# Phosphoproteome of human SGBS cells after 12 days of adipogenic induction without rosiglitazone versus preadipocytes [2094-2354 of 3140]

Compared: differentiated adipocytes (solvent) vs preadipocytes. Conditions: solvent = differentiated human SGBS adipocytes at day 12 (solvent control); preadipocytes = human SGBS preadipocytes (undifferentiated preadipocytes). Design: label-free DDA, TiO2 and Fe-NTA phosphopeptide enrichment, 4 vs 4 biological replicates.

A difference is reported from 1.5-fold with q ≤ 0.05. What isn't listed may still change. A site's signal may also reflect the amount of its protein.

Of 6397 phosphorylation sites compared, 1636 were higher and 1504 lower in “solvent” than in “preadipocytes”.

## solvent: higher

| gene name | site | accession | name | fold change |
| --- | --- | --- | --- | --- |
| ADD3 | S677 | Q9UEY8 | Gamma-adducin | 2.7x |
| PHLDB1 | T522 | Q86UU1 | Pleckstrin homology-like domain family B member 1 | 2.7x |
| OSBP | S379 | P22059 | Oxysterol-binding protein 1 | 2.7x |
| ABI1 | T215 | Q8IZP0 | Abl interactor 1 | 2.7x |
| HMOX1 | S229 | P09601 | Heme oxygenase 1 | 2.7x |
| PHF6 | S199 and/or S203 | Q8IWS0 | PHD finger protein 6 | 2.7x |
| PALLD | S763 | Q8WX93 | Palladin | 2.7x |
| ARHGEF2 | S129 | Q92974 | Rho guanine nucleotide exchange factor 2 | 2.7x |
| RABEP1 | S407 | Q15276 | Rab GTPase-binding effector protein 1 | 2.7x |
| SEC16A | S1356 | O15027 | Protein transport protein Sec16A | 2.7x |
| TEX2 | S196 | Q8IWB9 | Testis-expressed protein 2 | 2.7x |
| HEPACAM | S350 | Q14CZ8 | Hepatic and glial cell adhesion molecule | 2.7x |
| TLN1 | S1589 | Q9Y490 | Talin-1 | 2.7x |
| STX7 | S131 and/or S137 | O15400 | Syntaxin-7 | 2.7x |
| STX7 | S126 | O15400 | Syntaxin-7 | 2.7x |
| WIZ | S1012 and/or S1017 | O95785 | Protein Wiz | 2.7x |
| RBMX2 | S187 | Q9Y388 | RNA-binding motif protein, X-linked 2 | 2.7x |
| ARHGEF10 | S1285 | O15013 | Rho guanine nucleotide exchange factor 10 | 2.7x |
| SETD2 | S744 | Q9BYW2 | Histone-lysine N-methyltransferase SETD2 | 2.7x |
| PI4K2A | S462 and/or T466 | Q9BTU6 | Phosphatidylinositol 4-kinase type 2-alpha | 2.7x |
| VPS13D | T1761 and/or S1765 | Q5THJ4 | Intermembrane lipid transfer protein VPS13D | 2.7x |
| MYCBP2 | S2871 | O75592 | E3 ubiquitin-protein ligase MYCBP2 | 2.7x |
| NFIX | S301 | Q14938 | Nuclear factor 1 X-type | 2.7x |
| MYCBP2 | S3505 | O75592 | E3 ubiquitin-protein ligase MYCBP2 | 2.7x |
| FMNL1 | S1031 | O95466 | Formin-like protein 1 | 2.7x |
| JCAD | S913 | Q9P266 | Junctional cadherin 5-associated protein | 2.7x |
| ESYT1 | S1034 | Q9BSJ8 | Extended synaptotagmin-1 | 2.7x |
| MAP4 | T354 | P27816 | Microtubule-associated protein 4 | 2.7x |
| PARD3B | T695 | Q8TEW8 | Partitioning defective 3 homolog B | 2.7x |
| SEPTIN6 | T418 | Q14141 | Septin-6 | 2.7x |
| PPFIBP1 | S599 | Q86W92 | Liprin-beta-1 | 2.7x |
| CLCN7 | S61 | P51798 | H(+)/Cl(-) exchange transporter 7 | 2.7x |
| WDR24 | T581 | Q96S15 | GATOR2 complex protein WDR24 | 2.7x |
| PHLDB1 | S518 | Q86UU1 | Pleckstrin homology-like domain family B member 1 | 2.7x |
| PHF14 | S208 | O94880 | PHD finger protein 14 | 2.7x |
| KCTD12 | S187 | Q96CX2 | BTB/POZ domain-containing protein KCTD12 | 2.7x |
| TMEM87B | S469 | Q96K49 | Transmembrane protein 87B | 2.7x |
| ANK2 | S898 and/or S901 | Q01484 | Ankyrin-2 | 2.7x |
| SCARF2 | S687 | Q96GP6 | Scavenger receptor class F member 2 | 2.7x |
| UTRN | S295 | P46939 | Utrophin | 2.6x |
| EEF1D | S70 | P29692 | Elongation factor 1-delta | 2.6x |
| MATR3 | S598 | P43243 | Matrin-3 | 2.6x |
| DENND4C | S1125 | Q5VZ89 | DENN domain-containing protein 4C | 2.6x |
| WDR44 | S262 | Q5JSH3 | WD repeat-containing protein 44 | 2.6x |
| PHLDB1 | S583 | Q86UU1 | Pleckstrin homology-like domain family B member 1 | 2.6x |
| UNK | S385 | Q9C0B0 | RING finger protein unkempt homolog | 2.6x |
| CDK12 | S334 | Q9NYV4 | Cyclin-dependent kinase 12 | 2.6x |
| TNS1 | S1431 | Q9HBL0 | Tensin-1 | 2.6x |
| PHKA2 | T1041 and/or S1043 | P46019 | Phosphorylase b kinase regulatory subunit alpha, liver isoform | 2.6x |
| SRRM1 | S450 | Q8IYB3 | Serine/arginine repetitive matrix protein 1 | 2.6x |
| FER | T410 and/or S411 | P16591 | Tyrosine-protein kinase Fer | 2.6x |
| TBC1D10B | T148 | Q4KMP7 | TBC1 domain family member 10B | 2.6x |
| PHLDB1 | S430 | Q86UU1 | Pleckstrin homology-like domain family B member 1 | 2.6x |
| MON1A | T130 | Q86VX9 | Vacuolar fusion protein MON1 homolog A | 2.6x |
| CARMIL1 | S1291 | Q5VZK9 | F-actin-uncapping protein LRRC16A | 2.6x |
| FAM174C | S120 | Q9BVV8 | Protein FAM174C | 2.6x |
| GAREM1 | S356 | Q9H706 | GRB2-associated and regulator of MAPK protein 1 | 2.6x |
| MPHOSPH8 | S319 | Q99549 | M-phase phosphoprotein 8 | 2.6x |
| USP20 | S373 and/or T377 | Q9Y2K6 | Ubiquitin carboxyl-terminal hydrolase 20 | 2.6x |
| NOP56 | S520 | O00567 | Nucleolar protein 56 | 2.6x |
| CRTC1 | T149 | Q6UUV9 | CREB-regulated transcription coactivator 1 | 2.6x |
| ARHGAP23 | S623 | Q9P227 | Rho GTPase-activating protein 23 | 2.6x |
| RPS6KC1 | S423 and/or S427 | Q96S38 | Ribosomal protein S6 kinase delta-1 | 2.6x |
| MRTFA | S446 | Q969V6 | Myocardin-related transcription factor A | 2.6x |
| ACLY | S455 | P53396 | ATP-citrate synthase | 2.6x |
| ACACA | T1265 | Q13085 | Acetyl-CoA carboxylase 1 | 2.6x |
| MINDY1 | S441 | Q8N5J2 | Ubiquitin carboxyl-terminal hydrolase MINDY-1 | 2.6x |
| JCAD | S911 | Q9P266 | Junctional cadherin 5-associated protein | 2.6x |
| PIEZO1 | S1646 | Q92508 | Piezo-type mechanosensitive ion channel component 1 | 2.6x |
| PNKP | T111 and/or S114 and/or T122 | Q96T60 | Bifunctional polynucleotide phosphatase/kinase | 2.6x |
| PALLD | S1179 | Q8WX93 | Palladin | 2.6x |
| CAV1 | S37 | Q03135 | Caveolin-1 | 2.6x |
| GNL1 | T48 | P36915 | Guanine nucleotide-binding protein-like 1 | 2.6x |
| PANK4 | S393 | Q9NVE7 | 4'-phosphopantetheine phosphatase | 2.6x |
| VCPIP1 | S997 | Q96JH7 | Deubiquitinating protein VCPIP1 | 2.5x |
| FAM174C | S117 | Q9BVV8 | Protein FAM174C | 2.5x |
| FAM174C | T124 | Q9BVV8 | Protein FAM174C | 2.5x |
| ARFGEF2 | S227 | Q9Y6D5 | Brefeldin A-inhibited guanine nucleotide-exchange protein 2 | 2.5x |
| EHBP1 | S335 | Q8NDI1 | EH domain-binding protein 1 | 2.5x |
| JCAD | S885 | Q9P266 | Junctional cadherin 5-associated protein | 2.5x |
| TTC7A | S647 | Q9ULT0 | Tetratricopeptide repeat protein 7A | 2.5x |
| RALBP1 | S48 | Q15311 | RalA-binding protein 1 | 2.5x |
| JCAD | S1340 | Q9P266 | Junctional cadherin 5-associated protein | 2.5x |
| MAP1B | T1067 | P46821 | Microtubule-associated protein 1B | 2.5x |
| TJP2 | S1156 | Q9UDY2 | Tight junction protein 2 | 2.5x |
| RTN4 | S12 | Q9NQC3 | Reticulon-4 | 2.5x |
| PAXX | S152 | Q9BUH6 | Protein PAXX | 2.5x |
| MTCL1 | S232 | Q9Y4B5 | Microtubule cross-linking factor 1 | 2.5x |
| OSBPL1A | S499 | Q9BXW6 | Oxysterol-binding protein-related protein 1 | 2.5x |
| NOP58 | S514 | Q9Y2X3 | Nucleolar protein 58 | 2.5x |
| SRGAP1 | S1029 | Q7Z6B7 | SLIT-ROBO Rho GTPase-activating protein 1 | 2.5x |
| FLNA | T243 | P21333 | Filamin-A | 2.5x |
| NR3C1 | S226 | P04150 | Glucocorticoid receptor | 2.5x |
| LPIN1 | S889 | Q14693 | Phosphatidate phosphatase LPIN1 | 2.5x |
| MAP1B | S1339 and/or T1341 | P46821 | Microtubule-associated protein 1B | 2.5x |
| CTNND1 | S268 | O60716 | Catenin delta-1 | 2.5x |
| LRWD1 | S212 | Q9UFC0 | Leucine-rich repeat and WD repeat-containing protein 1 | 2.5x |
| KTN1 | S77 | Q86UP2 | Kinectin | 2.5x |
| NEK9 | S827 | Q8TD19 | Serine/threonine-protein kinase Nek9 | 2.5x |
| PEAK1 | T571 and/or T574 | Q9H792 | Inactive tyrosine-protein kinase PEAK1 | 2.5x |
| KIF1B | S1057 | O60333 | Kinesin-like protein KIF1B | 2.5x |
| TNKS1BP1 | S936 | Q9C0C2 | 182 kDa tankyrase-1-binding protein | 2.5x |
| DDB2 | S26 | Q92466 | DNA damage-binding protein 2 | 2.5x |
| DENND4C | S1126 | Q5VZ89 | DENN domain-containing protein 4C | 2.5x |
| VAMP4 | S30 | O75379 | Vesicle-associated membrane protein 4 | 2.5x |
| MAP1S | S729 | Q66K74 | Microtubule-associated protein 1S | 2.5x |
| NIBAN1 | S581 and/or S582 | Q9BZQ8 | Protein Niban 1 | 2.5x |
| TBC1D5 | S554 | Q92609 | TBC1 domain family member 5 | 2.5x |
| ITSN1 | S986 | Q15811 | Intersectin-1 | 2.5x |
| ARHGEF10 | S1284 | O15013 | Rho guanine nucleotide exchange factor 10 | 2.5x |
| PI4K2A | S51 | Q9BTU6 | Phosphatidylinositol 4-kinase type 2-alpha | 2.5x |
| CLASP2 | S370 | O75122 | CLIP-associating protein 2 | 2.5x |
| TNKS1BP1 | S435 | Q9C0C2 | 182 kDa tankyrase-1-binding protein | 2.5x |
| MAP1A | S1762 | P78559 | Microtubule-associated protein 1A | 2.5x |
| ZBTB7A | S341 | O95365 | Zinc finger and BTB domain-containing protein 7A | 2.5x |
| ACACA | S1259 | Q13085 | Acetyl-CoA carboxylase 1 | 2.5x |
| FUNDC1 | S13 | Q8IVP5 | FUN14 domain-containing protein 1 | 2.5x |
| PARD3 | S221 | Q8TEW0 | Partitioning defective 3 homolog | 2.5x |
| MAP4 | S1073 | P27816 | Microtubule-associated protein 4 | 2.5x |
| PLEKHA1 | S177 | Q9HB21 | Pleckstrin homology domain-containing family A member 1 | 2.5x |
| MTCL1 | T1417 and/or S1421 | Q9Y4B5 | Microtubule cross-linking factor 1 | 2.5x |
| MINK1 | S674 | Q8N4C8 | Misshapen-like kinase 1 | 2.5x |
| PHLDB1 | S520 | Q86UU1 | Pleckstrin homology-like domain family B member 1 | 2.5x |
| CDC42BPA | T992 | Q5VT25 | Serine/threonine-protein kinase MRCK alpha | 2.4x |
| PACS1 | S529 | Q6VY07 | Phosphofurin acidic cluster sorting protein 1 | 2.4x |
| AKAP12 | S353 | Q02952 | A-kinase anchor protein 12 | 2.4x |
| CLASP1 | S797 | Q7Z460 | CLIP-associating protein 1 | 2.4x |
| ZFP91 | S82 | Q96JP5 | E3 ubiquitin-protein ligase ZFP91 | 2.4x |
| JCAD | S915 | Q9P266 | Junctional cadherin 5-associated protein | 2.4x |
| CENPA | S17 and/or S19 | P49450 | Histone H3-like centromeric protein A | 2.4x |
| PRPSAP2 | S219 | O60256 | Phosphoribosyl pyrophosphate synthase-associated protein 2 | 2.4x |

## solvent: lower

| symbol | residue | accession | protein name | fold change |
| --- | --- | --- | --- | --- |
| SNIP1 | S52 | Q8TAD8 | Smad nuclear-interacting protein 1 | 2.8x |
| NFKB1 | S907 | P19838 | Nuclear factor NF-kappa-B p105 subunit | 2.8x |
| TNKS1BP1 | S1473 | Q9C0C2 | 182 kDa tankyrase-1-binding protein | 2.8x |
| TBC1D9B | S411 | Q66K14 | TBC1 domain family member 9B | 2.8x |
| MICALL1 | S619 and/or S621 | Q8N3F8 | MICAL-like protein 1 | 2.8x |
| LASP1 | S146 | Q14847 | LIM and SH3 domain protein 1 | 2.8x |
| NAB2 | S6 | Q15742 | NGFI-A-binding protein 2 | 2.8x |
| PHKB | S27 | Q93100 | Phosphorylase b kinase regulatory subunit beta | 2.8x |
| SRRM2 | T384 and/or S398 | Q9UQ35 | Serine/arginine repetitive matrix protein 2 | 2.8x |
| BCAR1 | S355 | P56945 | Breast cancer anti-estrogen resistance protein 1 | 2.8x |
| CTNND1 | S346 | O60716 | Catenin delta-1 | 2.8x |
| CHAMP1 | S286 | Q96JM3 | Chromosome alignment-maintaining phosphoprotein 1 | 2.8x |
| TMSB4X | T34 | P62328 | Thymosin beta-4 | 2.7x |
| SRSF1 | S205 | Q07955 | Serine/arginine-rich splicing factor 1 | 2.7x |
| SIPA1L3 | S1364 | O60292 | Signal-induced proliferation-associated 1-like protein 3 | 2.7x |
| EIF4B | S462 | P23588 | Eukaryotic translation initiation factor 4B | 2.7x |
| LRRFIP1 | T114 and/or S115 | Q32MZ4 | Leucine-rich repeat flightless-interacting protein 1 | 2.7x |
| HTATSF1 | S579 | O43719 | 17S U2 SnRNP complex component HTATSF1 | 2.7x |
| SYNC | S132 | Q9H7C4 | Syncoilin | 2.7x |
| NES | S934 | P48681 | Nestin | 2.7x |
| PPP1CA | T320 | P62136 | Serine/threonine-protein phosphatase PP1-alpha catalytic subunit | 2.7x |
| SRSF9 | S211 | Q13242 | Serine/arginine-rich splicing factor 9 | 2.7x |
| UBAP2L | S458 | Q14157 | Ubiquitin-associated protein 2-like | 2.7x |
| TNK2 | Y284 | Q07912 | Activated CDC42 kinase 1 | 2.7x |
| PAWR | S231 | Q96IZ0 | PRKC apoptosis WT1 regulator protein | 2.7x |
| NCBP3 | S25 | Q53F19 | Nuclear cap-binding protein subunit 3 | 2.7x |
| ARHGEF17 | S420 | Q96PE2 | Rho guanine nucleotide exchange factor 17 | 2.7x |
| TCOF1 | S1350 | Q13428 | Treacle protein | 2.7x |
| SRRM1 | S616 | Q8IYB3 | Serine/arginine repetitive matrix protein 1 | 2.7x |
| TNS1 | S833 | Q9HBL0 | Tensin-1 | 2.7x |
| TLN1 | T2009 | Q9Y490 | Talin-1 | 2.7x |
| CTTN | S405 | Q14247 | Src substrate cortactin | 2.7x |
| CPSF7 | S48 | Q8N684 | Cleavage and polyadenylation specificity factor subunit 7 | 2.7x |
| BAD | S99 | Q92934 | Bcl2-associated agonist of cell death | 2.7x |
| ZC3H13 | S198 | Q5T200 | Zinc finger CCCH domain-containing protein 13 | 2.7x |
| GTPBP1 | S44 and/or S47 | O00178 | GTP-binding protein 1 | 2.7x |
| SRRM2 | T1106 | Q9UQ35 | Serine/arginine repetitive matrix protein 2 | 2.7x |
| EIF3J | T109 | O75822 | Eukaryotic translation initiation factor 3 subunit J | 2.7x |
| SLAIN2 | S377 | Q9P270 | SLAIN motif-containing protein 2 | 2.7x |
| HDGF | S165 | P51858 | Hepatoma-derived growth factor | 2.7x |
| LARP4 | S583 | Q71RC2 | La-related protein 4 | 2.7x |
| LMO7 | S988 | Q8WWI1 | LIM domain only protein 7 | 2.7x |
| PRRC2A | S1085 and/or S1092 | P48634 | Protein PRRC2A | 2.7x |
| DYNC1LI1 | S516 | Q9Y6G9 | Cytoplasmic dynein 1 light intermediate chain 1 | 2.7x |
| RPUSD2 | S68 | Q8IZ73 | Pseudouridylate synthase RPUSD2 | 2.7x |
| TNS1 | S706 | Q9HBL0 | Tensin-1 | 2.7x |
| TP53BP1 | T1056 | Q12888 | TP53-binding protein 1 | 2.7x |
| ZRANB2 | S188 | O95218 | Zinc finger Ran-binding domain-containing protein 2 | 2.6x |
| SAP30BP | S52 | Q9UHR5 | SAP30-binding protein | 2.6x |
| SQSTM1 | S266 | Q13501 | Sequestosome-1 | 2.6x |
| PTGES3 | S113 | Q15185 | Prostaglandin E synthase 3 | 2.6x |
| GIGYF2 | S273 | Q6Y7W6 | GRB10-interacting GYF protein 2 | 2.6x |
| ZC3H13 | S986 | Q5T200 | Zinc finger CCCH domain-containing protein 13 | 2.6x |
| PGAM1 | S118 | P18669 | Phosphoglycerate mutase 1 | 2.6x |
| SRRT | S540 | Q9BXP5 | Serrate RNA effector molecule homolog | 2.6x |
| SON | S1769 | P18583 | Protein SON | 2.6x |
| WDR33 | S1279 | Q9C0J8 | pre-mRNA 3' end processing protein WDR33 | 2.6x |
| SNRNP70 | S226 | P08621 | U1 small nuclear ribonucleoprotein 70 kDa | 2.6x |
| NME2 | S120 | P22392 | Nucleoside diphosphate kinase B | 2.6x |
| SASH1 | S507 | O94885 | SAM and SH3 domain-containing protein 1 | 2.6x |
| PPP1R12A | S299 | O14974 | Protein phosphatase 1 regulatory subunit 12A | 2.6x |
| RBM12B | S839 | Q8IXT5 | RNA-binding protein 12B | 2.6x |
| MCM2 | S139 | P49736 | DNA replication licensing factor MCM2 | 2.6x |
| AAK1 | S14 | Q2M2I8 | AP2-associated protein kinase 1 | 2.6x |
| CTIF | S18 | O43310 | CBP80/20-dependent translation initiation factor | 2.6x |
| PCM1 | S93 | Q15154 | Pericentriolar material 1 protein | 2.6x |
| VIM | T35 | P08670 | Vimentin | 2.6x |
| DOK1 | S460 | Q99704 | Docking protein 1 | 2.6x |
| ZYX | S344 | Q15942 | Zyxin | 2.6x |
| EPG5 | S1393 | Q9HCE0 | Ectopic P granules protein 5 homolog | 2.6x |
| LSM12 | T75 | Q3MHD2 | Protein LSM12 | 2.6x |
| SIK3 | S626 | Q9Y2K2 | Serine/threonine-protein kinase SIK3 | 2.6x |
| LMO7 | S1493 | Q8WWI1 | LIM domain only protein 7 | 2.6x |
| ARK2N | S66 | Q96B23 | Protein ARK2N | 2.6x |
| IRS2 | S577 | Q9Y4H2 | Insulin receptor substrate 2 | 2.6x |
| NCK1 | S85 | P16333 | SH2/SH3 adapter protein NCK1 | 2.6x |
| YAP1 | S61 | P46937 | Transcriptional coactivator YAP1 | 2.6x |
| JUN | S63 | P05412 | Transcription factor Jun | 2.5x |
| RAB11FIP5 | S393 and/or S395 | Q9BXF6 | Rab11 family-interacting protein 5 | 2.5x |
| SNIP1 | S54 | Q8TAD8 | Smad nuclear-interacting protein 1 | 2.5x |
| CPSF7 | T203 | Q8N684 | Cleavage and polyadenylation specificity factor subunit 7 | 2.5x |
| TGFB1I1 | S403 | O43294 | Transforming growth factor beta-1-induced transcript 1 protein | 2.5x |
| LIMCH1 | S212 | Q9UPQ0 | LIM and calponin homology domains-containing protein 1 | 2.5x |
| BCKDHA | T338 | P12694 | 2-oxoisovalerate dehydrogenase subunit alpha, mitochondrial | 2.5x |
| MARCKS | T150 | P29966 | Myristoylated alanine-rich C-kinase substrate | 2.5x |
| BCKDHA | S337 | P12694 | 2-oxoisovalerate dehydrogenase subunit alpha, mitochondrial | 2.5x |
| RIC1 | S1017 | Q4ADV7 | Guanine nucleotide exchange factor subunit RIC1 | 2.5x |
| DAB2 | S394 | P98082 | Disabled homolog 2 | 2.5x |
| NDE1 | S306 | Q9NXR1 | Nuclear distribution protein nudE homolog 1 | 2.5x |
| CRIP2 | S115 | P52943 | Cysteine-rich protein 2 | 2.5x |
| EIF3G | T41 | O75821 | Eukaryotic translation initiation factor 3 subunit G | 2.5x |
| BUD13 | T159 | Q9BRD0 | BUD13 homolog | 2.5x |
| ERF | T526 | P50548 | ETS domain-containing transcription factor ERF | 2.5x |
| LPXN | T15 and/or S23 | O60711 | Leupaxin | 2.5x |
| BRAP | S119 | Q7Z569 | BRCA1-associated protein | 2.5x |
| SRSF6 | S303 | Q13247 | Serine/arginine-rich splicing factor 6 | 2.5x |
| LIMA1 | S686 | Q9UHB6 | LIM domain and actin-binding protein 1 | 2.5x |
| CHCHD3 | S50 | Q9NX63 | MICOS complex subunit MIC19 | 2.5x |
| SQSTM1 | S272 | Q13501 | Sequestosome-1 | 2.5x |
| EPB41L2 | S55 | O43491 | Band 4.1-like protein 2 | 2.5x |
| MPRIP | S993 | Q6WCQ1 | Myosin phosphatase Rho-interacting protein | 2.5x |
| IGFBP3 | S202 | P17936 | Insulin-like growth factor-binding protein 3 | 2.5x |
| RPAP3 | S116 and/or S119 and/or S121 | Q9H6T3 | RNA polymerase II-associated protein 3 | 2.5x |
| SYAP1 | S273 | Q96A49 | Synapse-associated protein 1 | 2.5x |
| BSG | S362 | P35613 | Basigin | 2.5x |
| NES | S680 | P48681 | Nestin | 2.5x |
| TBC1D10B | S687 | Q4KMP7 | TBC1 domain family member 10B | 2.5x |
| XRCC6 | S477 | P12956 | X-ray repair cross-complementing protein 6 | 2.4x |
| EEF1B2 | T87 | P24534 | Elongation factor 1-beta | 2.4x |
| EIF3G | T38 | O75821 | Eukaryotic translation initiation factor 3 subunit G | 2.4x |
| CASC3 | S265 | O15234 | Protein CASC3 | 2.4x |
| CHD1 | S1689 | O14646 | Chromodomain-helicase-DNA-binding protein 1 | 2.4x |
| MEF2D | S251 | Q14814 | Myocyte-specific enhancer factor 2D | 2.4x |
| ZC3H13 | S993 | Q5T200 | Zinc finger CCCH domain-containing protein 13 | 2.4x |
| TLE3 | S203 | Q04726 | Transducin-like enhancer protein 3 | 2.4x |
| MCRIP1 | S21 | C9JLW8 | Mapk-regulated corepressor-interacting protein 1 | 2.4x |
| ATXN2L | S306 | Q8WWM7 | Ataxin-2-like protein | 2.4x |
| ZC3H13 | S875 | Q5T200 | Zinc finger CCCH domain-containing protein 13 | 2.4x |
| DAB2 | S471 and/or T473 | P98082 | Disabled homolog 2 | 2.4x |
| MATR3 | S164 | P43243 | Matrin-3 | 2.4x |
| LRRFIP2 | S328 | Q9Y608 | Leucine-rich repeat flightless-interacting protein 2 | 2.4x |
| LIMA1 | S490 | Q9UHB6 | LIM domain and actin-binding protein 1 | 2.4x |
| RABL6 | S492 and/or T496 | Q3YEC7 | Rab-like protein 6 | 2.4x |
| FKBP15 | S956 | Q5T1M5 | FK506-binding protein 15 | 2.4x |
| MOCOS | S530 | Q96EN8 | Molybdenum cofactor sulfurase | 2.4x |
| DENND4C | S1046 | Q5VZ89 | DENN domain-containing protein 4C | 2.4x |
| LIMCH1 | S226 | Q9UPQ0 | LIM and calponin homology domains-containing protein 1 | 2.4x |
| MYO9B | S1354 | Q13459 | Unconventional myosin-IXb | 2.4x |
| EIF3G | S42 | O75821 | Eukaryotic translation initiation factor 3 subunit G | 2.4x |
| SIRT1 | S26 | Q96EB6 | NAD-dependent protein deacetylase sirtuin-1 | 2.4x |